# txnrd1 (thioredoxin reductase 1) in Danio rerio

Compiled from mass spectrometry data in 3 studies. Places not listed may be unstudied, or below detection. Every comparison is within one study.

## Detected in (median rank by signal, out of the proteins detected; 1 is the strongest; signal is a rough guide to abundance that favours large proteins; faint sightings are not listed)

embryo [rank 900 of 7700 (1 study)]
atrium [rank 770 of 5300 (1 study)]
ventricle [rank 860 of 5000 (1 study)]
larval trunk [rank 2200 of 5700 (1 study)]